# Eukaryotic translation initiation factor 6 (EIF6) in Trypanosoma cruzi [Q4E097]

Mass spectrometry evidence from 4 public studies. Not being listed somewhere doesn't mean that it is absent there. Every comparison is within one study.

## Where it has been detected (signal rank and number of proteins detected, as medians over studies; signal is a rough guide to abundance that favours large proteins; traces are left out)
- epimastigotes | no. 330 of 7500 (1 study)
- cultured cells | no. 340 of 3200 (3 studies, 270 to 1400)
- trypomastigotes | no. 490 of 3400 (1 study)
- cultured cells | no. 460 of 1900 (1 study)
- amastigotes | no. 1000 of 4700 (1 study)
- cultured cells (Trypanosoma cruzi with Rattus norvegicus) | no. 1200 of 3100 (1 study)

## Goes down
- amastigote vs epimastigote stage [Trypanosoma cruzi CL Brener parasites]: 4-fold (n=8)